Pseudomonas aeruginosa Sensor protein kinase PmrB (pmrB)

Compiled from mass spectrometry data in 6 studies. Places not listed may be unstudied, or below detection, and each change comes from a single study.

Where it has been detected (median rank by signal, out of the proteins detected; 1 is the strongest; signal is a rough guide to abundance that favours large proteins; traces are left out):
- cultured cells (Pseudomonas aeruginosa with Pseudomonas phage WCHPA-P1) [rank 580 of 3400 (1 study)]
- cultured cells [rank 1500 of 3400 (4 studies, 500 to 2700)]

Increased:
- 24 h biofilms of Pseudomonas aeruginosa clinical isolate (parent strain) | chlorhexidine-adapted strain vs parent strain | 24x (n=3)

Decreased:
- Pseudomonas aeruginosa UCBPP-PA14 cells in MOPS minimal medium | nutrient-replete growth vs 48 h nitrogen starvation | 1.7x (n=4)